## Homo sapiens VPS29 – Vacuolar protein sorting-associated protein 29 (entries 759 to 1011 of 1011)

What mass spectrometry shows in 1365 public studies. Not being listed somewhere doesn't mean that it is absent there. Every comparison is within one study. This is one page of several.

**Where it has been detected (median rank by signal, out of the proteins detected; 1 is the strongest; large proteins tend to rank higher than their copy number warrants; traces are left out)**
* NCH82 cells; no. 1600 of 2600 (1 study)
* pancreatic stroma; no. 1400 of 2000 (1 study)
* lymphoblastoid cells; no. 1900 of 3600 (2 studies, 1800 to 1900)
* umbilical cord blood; no. 1500 of 2200 (1 study)
* NALM-6 cells; no. 2800 of 8100 (1 study)
* skull; no. 2000 of 4200 (2 studies, 1800 to 2300)
* intestine; no. 1600 of 2600 (1 study)
* RH36 cells; no. 2100 of 4300 (1 study)
* ileum; no. 1900 of 3500 (1 study)
* KBM-7 cells; no. 2800 of 7500 (1 study)
* endothelial cells; no. 2100 of 4300 (1 study)
* osteosarcoma cells; no. 2700 of 7100 (1 study)
* motor cortex; no. 1800 of 3000 (1 study)
* iPSC-derived cardioids; no. 2200 of 4600 (1 study)
* 143B cells; no. 2200 of 4500 (1 study)
* fibroblasts (Homo sapiens with Murine respirovirus); no. 2800 of 7300 (1 study)
* QH cells; no. 2000 of 3500 (1 study)
* iPS cells; no. 2000 of 3800 (4 studies, 1600 to 2100)
* soleus muscle; no. 2300 of 4700 (2 studies, 1800 to 2700)
* BT12 cells; no. 1600 of 2400 (1 study)
* GSC456 glioblastoma stem cells; no. 2800 of 7000 (1 study)
* KYSE-270 cells; no. 3100 of 8300 (1 study)
* CD34+ bone marrow cells; no. 2200 of 4100 (1 study)
* RMG-1 cells; no. 1700 of 2500 (1 study)
* ERα-CALUX cells; no. 2400 of 4700 (1 study)
* olfactory neuroepithelial cells; no. 1900 of 2900 (1 study)
* CuFi-5 cells; no. 2100 of 3700 (1 study)
* 92-1 cells; no. 1900 of 2900 (1 study)
* embryoid bodies; no. 3000 of 7200 (1 study)
* N/TERT-1 keratinocytes; no. 2900 of 6900 (1 study)
* bile duct; no. 2400 of 4600 (1 study)
* conventional CD4+ T cells; no. 1900 of 3000 (1 study)
* giant cell tumor of bone cells; no. 3000 of 7000 (1 study)
* OCI cells; no. 1900 of 2900 (1 study)
* OMM2.3 cells; no. 2100 of 3300 (1 study)
* COR-L24 cells; no. 3300 of 8500 (1 study)
* kidney tubules; no. 2600 of 5000 (1 study)
* OCI-Ly1 cells; no. 3300 of 7900 (1 study)
* D283 Med cells; no. 3700 of 9600 (1 study)
* SU.86.86 cells; no. 3300 of 7900 (1 study)
* testis; no. 2800 of 5700 (1 study)
* H1975 cells; no. 2100 of 3000 (1 study)
* CHME3 cells; no. 2400 of 3800 (1 study)
* MD55A3 cells; no. 3600 of 7700 (1 study)
* VL-17A cells; no. 3600 of 6100 (1 study)
* NCI-H929 cells; no. 4900 of 8500 (1 study)
* JJN-3 cells; no. 5200 of 8400 (1 study)

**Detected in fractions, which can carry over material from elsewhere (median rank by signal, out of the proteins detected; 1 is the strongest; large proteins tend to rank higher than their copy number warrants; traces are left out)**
* IMR-90 cells, soluble fraction; no. 260 of 7100 (1 study)
* HEK293T cells, microsomes; no. 300 of 6400 (1 study)
* A549 cells, early endosomes (Homo sapiens with Influenza A virus); no. 410 of 7400 (1 study)
* A549 cells, late endosomes (Homo sapiens with Influenza A virus); no. 500 of 7200 (1 study)
* engineered vascular tissue, ECM-enriched extract (guanidine); no. 540 of 7800 (1 study)
* engineered vascular tissue, soluble extract; no. 700 of 8100 (1 study)
* HEK293F cells, microsomes; no. 460 of 3500 (1 study)
* breast adipose tissue, extracellular vesicles; no. 380 of 2300 (1 study)
* HUVEC, culture medium; no. 450 of 3100 (1 study)
* HCT116 cells, culture medium; no. 390 of 2400 (1 study)
* retina, lysis buffer extract; no. 550 of 4400 (1 study)
* MCF7 cells, extracellular vesicles; no. 440 of 2600 (1 study)
* RT4 cells, amyloid fraction; no. 310 of 1300 (1 study)
* foreskin fibroblasts, cytoplasm; no. 660 of 5900 (1 study)
* COLO 205 cells, culture medium; no. 410 of 2200 (1 study)
* ARPE-19 cells, early endosomes; no. 460 of 2600 (1 study)
* neuroblastoma xenograft, plasma membrane; no. 620 of 4300 (1 study)
* MDA-MB-231 cells, cytosol; no. 620 of 4200 (1 study)
* MDA-MB-231 cells, sheddome supernatant; no. 430 of 2100 (1 study)
* MHCC97L cells, extracellular vesicles; no. 370 of 1500 (1 study)
* HEK293 cells, nucleoplasm; no. 640 of 4000 (1 study)
* HT-29 cells, culture medium; no. 470 of 2200 (1 study)
* iPSC-derived astrocytes, culture medium; no. 570 of 3100 (1 study)
* WI-26 fibroblasts, culture medium; no. 460 of 2000 (1 study)
* spinal cord, synaptoneurosomes; no. 780 of 5500 (1 study)
* LoVo cells, culture medium; no. 500 of 2100 (1 study)
* neutrophils, cytosol; no. 420 of 1500 (1 study)
* vascular smooth muscle cells, extracellular vesicles; no. 680 of 3900 (1 study)
* MHCCLM3 cells, extracellular vesicles; no. 420 of 1500 (1 study)
* ARPE-19 cells, extracellular vesicles; no. 460 of 1700 (1 study)
* Huh7 cells, culture medium; no. 420 of 1400 (1 study)
* fibroblasts, mitochondria-enriched membranes; no. 620 of 3100 (1 study)
* HCT116 cells, nucleus; no. 770 of 4700 (1 study)
* HT-29 cells, extracellular vesicles; no. 540 of 2300 (1 study)
* HL-60 cells, nucleus; no. 490 of 1900 (1 study)
* MIA PaCa-2 cells, culture medium; no. 580 of 2600 (1 study)
* pancreatic ductal adenocarcinoma cells, secretome; no. 640 of 3100 (1 study)
* K562 cells, lysosomes; no. 700 of 3700 (1 study)
* NLF cells, plasma membrane; no. 780 of 4300 (1 study)
* angular gyrus, Sarkosyl-soluble fraction; no. 750 of 4000 (1 study)
* umbilical vein endothelial cells, mitochondria (Homo sapiens with Acinetobacter baumannii); no. 600 of 2600 (1 study)
* Jurkat cells, extracellular vesicles; no. 770 of 4100 (2 studies, 510 to 1000)
* THP-1 cells, culture medium; no. 530 of 2000 (1 study)
* BEAS-2B cells, cytoplasm; no. 740 of 3800 (1 study)
* HUVEC, extracellular matrix deposit; no. 500 of 1700 (1 study)
* SW480 cells, culture medium; no. 750 of 3700 (2 studies, 490 to 1000)
* Caco-2 cells, culture medium; no. 570 of 2100 (2 studies, 560 to 570)
* ASC52telo cells, extracellular vesicles; no. 760 of 3700 (1 study)
* apoptotic bodies, extracellular vesicles; no. 590 of 2200 (1 study)
* brain, sarkosyl-insoluble fraction; no. 620 of 2500 (1 study)
* Expi293F cells, extracellular vesicles; no. 670 of 2900 (1 study)
* frontal cortex, sarkosyl-insoluble fraction; no. 580 of 2100 (1 study)
* SH-SY5Y cells, plasma membrane; no. 870 of 4600 (1 study)
* 16HBE14o- cells, microvesicles; no. 800 of 3800 (1 study)
* LoVo cells, extracellular vesicles; no. 570 of 2000 (1 study)
* HEK293F cells, cytosol; no. 700 of 2900 (1 study)
* brain microvascular endothelial cells, extracellular vesicles; no. 700 of 2900 (1 study)
* HEK293 cells, cytosol; no. 770 of 3500 (1 study)
* SK-N-BE(2)-C cells, plasma membrane; no. 920 of 4900 (1 study)
* LS1034 cells, culture medium; no. 1000 of 5700 (1 study)
* HEK293F cells, cytoplasm; no. 1000 of 5700 (1 study)
* MOLM-14 cells, extracellular vesicles; no. 740 of 2800 (1 study)
* NBL-S cells, plasma membrane; no. 970 of 4800 (1 study)
* kidney organoids, cellular fraction; no. 930 of 4100 (1 study)
* PANC-1 cells, culture medium; no. 780 of 2800 (1 study)
* kidney organoids, extracellular matrix; no. 890 of 3500 (1 study)
* NGP cells, plasma membrane; no. 1100 of 5500 (1 study)
* IMR-90 cells, insoluble fraction; no. 1300 of 7300 (1 study)
* brain white matter, myelin; no. 1100 of 4600 (1 study)
* IMR-5 cells, plasma membrane; no. 1100 of 4500 (1 study)
* HNSCC cell lines, culture medium; no. 880 of 3000 (1 study)
* pancreatic cancer cell lines, culture medium; no. 1100 of 4100 (1 study)
* white matter, extracellular vesicles; no. 1000 of 3500 (1 study)
* naive pluripotent stem cells, chromatin; no. 1400 of 5600 (1 study)
* K562 cells, NP-40-soluble fraction; no. 1300 of 5400 (1 study)
* LNCaP cells, extracellular vesicles; no. 1100 of 3800 (1 study)
* BLaER1 cells, chromatin; no. 1300 of 4800 (1 study)
* retina, RIPA buffer extract; no. 1300 of 4600 (1 study)
* cerebral cortex, synaptoneurosomes; no. 1400 of 5400 (1 study)
* fibroblasts, cytosol (Homo sapiens with Murine respirovirus); no. 1700 of 5900 (1 study)
* metastatic melanoma tissue, extracellular vesicles; no. 1800 of 6000 (1 study)
* fibroblasts, cytosol; no. 1800 of 6100 (1 study)
* fibroblasts, organelles; no. 2000 of 6700 (1 study)
* fibroblasts, organelles (Homo sapiens with Murine respirovirus); no. 2000 of 6700 (1 study)

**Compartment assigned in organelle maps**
* cytoplasm; MRC-5 cells, fibroblasts
* cytosol; HFFF2 cells, THP-1 cells, A549 cells

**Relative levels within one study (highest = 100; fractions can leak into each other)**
* cortical neurons 100, neural progenitor cells 45, induced pluripotent stem cells 18
* Kupffer cells 100, liver sinusoidal endothelial cells 77, hepatic stellate cells 60, hepatocytes 31
* foreskin fibroblasts 100, induced pluripotent stem cells 50, embryoid bodies 46
* ACHN cells 100, ECRF24 cells 81, A-498 cells 53, Caki-1 cells 53, down to Caki-2 cells 47
* HL-60 cells 100, ME-1 cells 95, MV4-11 cells 95, OCI-AML3 cells 92, down to Mono-Mac-6 cells 31
* TT cells 100, KYSE-270 cells 45, COR-L24 cells 43, SU.86.86 cells 42
* foreskin fibroblasts 100, 2102Ep cells 41, embryonic stem cells 40
* PLC/PRF/5 cells 100, HLF cells 91, HLE cells 78, SNU-387 cells 74, down to Hep3B cells 38
* PLC/PRF/5 cells 100, HLF cells 91, HLE cells 78, SNU-387 cells 73, down to Hep3B cells 38
* NCI-H1437 cells culture medium 100, NCI-H1975 cells culture medium 64, NCI-H23 cells culture medium 44
* SK-OV-3 cells 100, JHOC-5 cells 91, IGROV1 cells 69, ES-2 cells 65, down to KURAMOCHI cells 27
* reticulocytes 100, bone marrow reticulocytes 88
* fractions of neural stem cells: cytosol 100, whole 78, nucleus 26
* fractions of HEK293T cells: whole 100, microsomes 94, REEP5-positive ER membrane vesicles 29
* fractions of MDA-MB-231 cells: small extracellular vesicles 100, blebbisomes 64, motile vesicles 57, large extracellular vesicles 37

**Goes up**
* human 22Rv1 prostate cancer cells | PeS-9 (4 µM, 48 h) vs DMSO vehicle | quantified only in PeS-9 48 h (n=3)
* human Calu-3 cells | SARS-CoV-2 infection (24 h) vs mock | 1.7× (n=3)
* engineered cardiac microtissues from human embryonic stem cell-derived cardiomyocytes and fibroblasts | hESC-macrophage engraftment vs no macrophages, day 3 | 1.7× (n=7)
* chronically stimulated human primary CD8+ T cells expanded in culture | TWS119 (7 µmol/L) vs DMSO | 1.6× (n=3)
* cortical neurons differentiated from human induced pluripotent stem cells vs neural progenitor cells differentiated from human induced pluripotent stem cells | neurons vs neural progenitor cells | 2.1× (n=6)
* 10-week cortical organoids differentiated from human induced pluripotent stem cells vs human induced pluripotent stem cells (UCLiOO017-A-1 line) | cortical organoids (IDMA medium) vs undifferentiated iPSCs | 2.4× (n=3)
* 10-week cortical organoids differentiated from human induced pluripotent stem cells vs human induced pluripotent stem cells (UCLiOO017-A-1 line) | cortical organoids (BrainPhys medium) vs undifferentiated iPSCs | 2.7× (n=3)
* embryoid bodies differentiated from human HS980 embryonic stem cells vs human HS980 embryonic stem cells | embryoid body differentiation vs undifferentiated stem cells | 1.4× (n=3)
* extracellular vesicles from human HEK-293T cells | TSPAN3 overexpression vs CD63 overexpression | 2× (n=3)
* human HEK293T cells | cysteine-free medium vs complete medium (24 h) | 1.7× (n=4)
* human HEK293T cells | MG132 vs DMSO in cysteine-free medium | 2.4× (n=4)
* human HEK293T cells | MLN4924 vs DMSO in cysteine-free medium | 1.9× (n=4)
* human induced pluripotent stem cells undergoing hepatogenic differentiation | day 12 of HC3X differentiation vs day 0 undifferentiated | 1.8× (n=4)
* human iPSC-derived NGN2-induced glial-free excitatory neurons (igNeurons) differentiated from iPSCs | 9 days of differentiation vs undifferentiated iPSCs | 2.1× (n=3)
* human iPSC-derived NGN2-induced glial-free excitatory neurons (igNeurons) differentiated from iPSCs | day 40 neurons vs undifferentiated iPSCs | 4.3× (n=3)
* human iPSC-derived cells carrying doxycycline-inducible NGN2, cultured feeder-free | day 7 of neuronal induction vs undifferentiated iPSCs | 1.6× (n=3)
* human iPSC-derived cells carrying doxycycline-inducible NGN2, cultured feeder-free | day 14 of neuronal induction vs undifferentiated iPSCs | 1.6× (n=3)
* human iPSC-derived endothelial cells vs human induced pluripotent stem cells | iPSC-derived endothelial cells (day 21) vs undifferentiated iPSCs | 1.8× (n=3)
* human induced pluripotent stem cells differentiated into keratinocytes in culture | day 17 of differentiation vs day 0 | 1.7× (n=5)
* human KOLF2.1J iPSCs differentiated into neurons in culture | day 10 of neuronal differentiation vs undifferentiated iPSCs | 1.9× (n=5)
* human KOLF2.1J iPSCs differentiated into neurons in culture | day 14 of neuronal differentiation vs undifferentiated iPSCs | 2× (n=5)
* human KOLF2.1J iPSCs differentiated into neurons in culture | day 21 of neuronal differentiation vs undifferentiated iPSCs | 2.1× (n=5)
* human KOLF2.1J iPSCs differentiated into neurons in culture | day 28 of neuronal differentiation vs undifferentiated iPSCs | 2.1× (n=5)
* human NGN3-inducible iPSC-derived neurons (NGN3m line) differentiated in culture | day 1 vs day 0 of doxycycline-induced NGN3 differentiation | 2.1× (n=3)
* human NGN3-inducible iPSC-derived neurons (NGN3m line) differentiated in culture | day 3 vs day 0 of doxycycline-induced NGN3 differentiation | 2.4× (n=3)
* human NGN3-inducible iPSC-derived neurons (NGN3m line) differentiated in culture | day 5 vs day 0 of doxycycline-induced NGN3 differentiation | 1.8× (n=3)
* human Ff-I01 iPSCs differentiated into hepatocyte-like cells in 2D culture | day 17 of differentiation vs day 0 iPSCs | 1.5× (n=2)
* human Ff-I01 iPSCs differentiated into hepatocyte-like cells in 2D culture | day 21 of differentiation vs day 0 iPSCs | 1.8× (n=3)
* human LM3 hepatocellular carcinoma cells | MALAT1 knockdown vs negative control | 1.7× (n=3)
* human LUHMES cells differentiated towards neurons in culture | day 15 of differentiation vs day 0, wild type | 1.5× (n=3)
* membrane proteins from human lung adenocarcinoma cell lines | CL1-5 cell line vs CL1-0 cell line | 2.7× (n=3)
* human MDA-MB-231 breast cancer cells | palbociclib (7 days) vs DMSO, in serum-containing medium | 1.4× (n=2)
* human MDA-MB-231 breast cancer cells | palbociclib (7 days) vs DMSO, serum-free medium for the last 24 h | 1.4× (n=3)
* primary human monocyte-derived macrophages differentiated in vitro from blood CD14+ monocytes | M2c (M-CSF, then IL-10) vs M1 (GM-CSF, then LPS and IFN-γ) | 2.5× (n=4)
* neural progenitor cells differentiated from human induced pluripotent stem cells vs human induced pluripotent stem cells | neural progenitor cells vs pluripotent stem cells | 2.4× (n=6)
* pancreatic cells differentiated in vitro from human embryonic stem cell line HUES8 | day 59 duct-like organoids vs day 13 pancreatic progenitors | 1.4× (n=3)
* human SH-SY5Y neuroblastoma cells | differentiation for 10 days vs undifferentiated, wild type | 1.6× (n=3)
* human U-2 OS osteosarcoma cells | IFN-γ (24 h) vs untreated control at 24 h | 3× (n=3)

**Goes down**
* migrasomes purified from human 786-O renal carcinoma cells | ITM2B knockdown vs control | 1.5× (n=3)
* amniotic fluid supernatant from human fetal pregnancies | myelomeningocele vs healthy fetuses | 1.6× (n=18)
* extracellular vesicles isolated from human amniotic fluid | term vs second trimester gestation | 2.1× (n=6)
* ascending colon biopsies from pediatric patients | Crohn's disease affected area vs control | 2.2× (n=32)
* primary human brain astrocytes cultured from healthy cortical tissue | HIV-1 and SARS-CoV-2 co-infection vs mock | 1.4× (n=3)
* human bone marrow-derived mesenchymal stromal cells expanded in culture | adipogenic differentiation (14 days) vs undifferentiated | 1.7× (n=5)
* cultured human cells | FBL knockdown vs scrambled control, 48 h | 1.3× (n=3)
* frontal cortex tissue homogenates from human donors | cerebral amyloid angiopathy vs non-demented controls (Braak 0-3) | 2.3× (n=5)
* extracellular vesicles from human HEK-293T cells | TSPAN2 overexpression vs CD63 overexpression | 1.5× (n=3)
* lysosomes purified from human HEK293T cells | LYSET knockout vs wild type | 1.6× (n=3)
* human induced pluripotent stem cells 201B7 vs human dermal fibroblasts HDF1388 in culture | iPSC 201B7 vs parental dermal fibroblasts | 2× (n=3)
* human iPSC-derived cardiomyocytes | day 60 vs day 5 of maturation, wild type | 1.7× (n=3)
* human Ff-I01 iPSCs differentiated into hepatocyte-like cells in 2D culture | day 7 of differentiation vs day 0 iPSCs | 1.4× (n=3)
* human LX2 hepatic stellate cells | A-83-01 vs no inhibitor, both with TGFb | 1.5× (n=3)
* human MCF-7 breast cancer cells FACS-sorted from 3D spheroids | co-culture with neural progenitor cells vs spheroids alone | 1.7× (n=4)
* human MHH-ES-1 Ewing sarcoma cells with doxycycline-inducible EWSR1-FLI1 shRNA | doxycycline-induced EWSR1-FLI1 knockdown vs untreated | 1.6× (n=3)
* patient-derived SU-DIPGXIII diffuse midline glioma cells | FB23-2 (8 µM, 24 h) vs DMSO | 1.8× (n=3)

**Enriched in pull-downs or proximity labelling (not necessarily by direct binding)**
* glutathione-Sepharose pull-downs from human 293T cell lysate | GST-Spike tail (1237-1273) pull-down vs GST alone | quantified only in Full tail (n=3)
* anti-p62 immunoprecipitates from human A549 cells vs IgG control immunoprecipitates from human A549 cells | p62 pull-down vs IgG control, untreated cells | 3.6× (n=4)
* anti-HA immunoprecipitates from human ARPE19 cells with doxycycline-inducible CLN3-HA | CLN3-HA pull-down under starvation vs control pull-down | 2.4× (n=3)
* streptavidin pull-downs of APEX2-biotinylated proteins from human HEK293 Flp-In cells | DOR-APEX2 pull-down vs cytoplasmic GFP-APEX2 pull-down, both with non-targeting siRNA | 4.8× (n=3)
* streptavidin pull-downs of biotinylated proteins from human HEK293 cells expressing split-TurboID constructs | RAB5C-SAMM50 split-TurboID vs SAMM50 C-terminal half alone, both with Twinkle K319E expression | quantified only in RAB5C-SAMM50 split (n=4)
* streptavidin pull-downs of probe-labelled HEK293 cell lysate | alkyne probe ABP865 pull-down vs DMSO | quantified only in Probe ABP865 (n=3)
* acyl-biotin exchange streptavidin pull-downs from human HEK293 cells | hydroxylamine-treated (S-palmitoylated protein enrichment) vs no hydroxylamine control | quantified only in hydroxylamine (n=4)
* anti-FLAG pull-downs from human HEK293T cells | FLAG-SCRIB pull-down vs control pull-down | quantified only in SCRIB bait (n=9)
* anti-streptavidin peptide pull-downs from human HEK293T cell lysate | wild-type SNX17 C-terminal peptide pull-down vs L470G mutant peptide pull-down | 12× (n=3)
* anti-FLAG pull-downs from human HEK293T cells transfected with FLAG-tagged YARS1 vs anti-FLAG pull-downs from human HEK293T cells transfected with FLAG tag only | FLAG-YARS1 pull-down vs FLAG tag alone | quantified only in FLAG-YARS1 (n=3)
* streptavidin pull-downs of APEX2-biotinylated proteins from human HEK293T cells | lysosomal APEX2 (LAMP1) vs cytosolic APEX2 (NES) | 5.4× (n=3)
* streptavidin pull-downs of APEX2-biotinylated proteins from human HEK293T cells | late endosome/lysosome APEX2 (LAMTOR1) vs cytosolic APEX2 (NES) | 3.3× (n=3)
* Strep-Tactin pull-downs from human HEK293T cells | AKAP2 pull-down vs empty vector pull-down | quantified only in AKAP2 bait (n=3)
* streptavidin pull-downs from patient-derived glioblastoma culture U3017MG | surface-biotinylated capture vs control capture, hypoxia | quantified only in Surface hypoxia (n=3)
* streptavidin pull-downs from patient-derived glioblastoma culture U3017MG | endocytosed biotinylated capture vs control capture, hypoxia | quantified only in Endocytosed hypoxia (n=3)

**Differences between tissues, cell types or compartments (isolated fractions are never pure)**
* Homo sapiens | embryonal carcinoma cells vs foreskin fibroblasts | 2.1× lower (n=3)
* Homo sapiens | primary adipocytes vs stromal vascular fraction | 1.5× higher (n=7)
* extracellular vesicles isolated by density gradient from postmortem brain tissue of individuals with Alzheimer's disease | density fraction 4 (endo-lysosomal-enriched EVs) vs fraction 1 (plasma membrane-enriched EVs) | 2.7× higher (n=8)
* archival FFPE triple-negative breast cancer tissue, laser-microdissected cellular neighborhoods | immune-enriched vs tumor-enriched cellular neighborhood | 1.6× higher (n=4)
* Homo sapiens CD4+ T cells | nucleus vs cytosol, resting cells | 2.9× lower (n=3)
* Homo sapiens CD4+ T cells | membrane/organelle fraction vs cytosol, resting cells | 1.9× lower (n=3)
* cortical brain tissue of healthy adult humans | isolated cerebral vessels vs bulk cortical tissue | 1.7× lower (n=4)
* Homo sapiens cultured cells | nucleus vs cytoplasm in mock-infected cells | 7.5× lower (n=4)
* Homo sapiens | cultured fibroblasts vs cultured keratinocytes | 2× higher (n=5)
* Homo sapiens | embryonic stem cells vs foreskin fibroblasts | 2.2× lower (n=3)
* Homo sapiens | fibroblasts vs iPSCs | 2× higher (n=3)
* Homo sapiens | foreskin fibroblasts vs H9 embryonic stem cells | 1.5× higher (n=3)
* Homo sapiens | foreskin fibroblasts vs HS980 embryonic stem cells | 1.6× higher (n=3)
* Homo sapiens foreskin fibroblasts | nuclear vs cytoplasmic fraction, mock-infected | 7.1× lower (n=3)
* Homo sapiens HEK293F cells | nuclear fraction vs cytoplasmic fraction | 2× lower (n=4)
* Homo sapiens | hepatic stellate cells vs hepatocytes | 2× higher (n=3)
* Homo sapiens | HLE cells vs PH5CH hepatocytes | 1.6× higher (n=3)
* Homo sapiens | HT-29 cells vs iPSCs | 1.6× higher (n=3)
* Homo sapiens | HUVECs vs iPSCs | 2.3× higher (n=3)
* Homo sapiens | KURAMOCHI vs OVSAHO cells | 1.8× lower (n=6)
* Homo sapiens | KURAMOCHI vs NIHOVCAR3 cells | 1.9× lower (n=6)
* Homo sapiens | liver sinusoidal endothelial cells vs hepatocytes | 2.4× higher (n=3)
* extracellular vesicles from human MDA-MB-231 breast cancer cells | MoVes vs small EVs | 1.7× lower (n=3)
* Homo sapiens | monocytes vs CD8+ T cells | 2× higher (n=4)
* human neural stem cells | nucleus vs whole cell input | 2.8× lower (n=4)
* human neural stem cells | nucleus vs cytosol | 3.8× lower (n=4)
* Homo sapiens | hSYN1::dTomato+ neurons vs SOX2::EGFP+ progenitors at day 60 | 1.3× higher (n=3)
* Homo sapiens | hSYN1::dTomato+ neurons vs SOX2::EGFP+ progenitors at day 90 | 1.4× higher (n=3)
* Homo sapiens | PC3 vs 22RV1 cells, both vehicle controls in full medium | 1.7× higher (n=2)
* Homo sapiens | RKO cells vs iPSCs | 1.7× higher (n=3)
* Homo sapiens | skull vs pelvis | 1.9× lower (n=15)
* human SW620 colorectal cancer cells | large extracellular vesicles vs cell lysate | 1.5× higher (n=3)
* human SW620 colorectal cancer cells | small membrane-bound remnants vs cell lysate | 1.5× higher (n=3)

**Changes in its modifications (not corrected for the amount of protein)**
* K21 acetylation (Q9UBQ0): human HAP1 cells | HDAC3 knockout with catalytically inactive HDAC3 vs wild type | 1.8× lower (n=3)
* K73 acetylation (Q9UBQ0): human HAP1 cells | HDAC3 knockout with catalytically inactive HDAC3 vs wild type | 1.5× lower (n=3)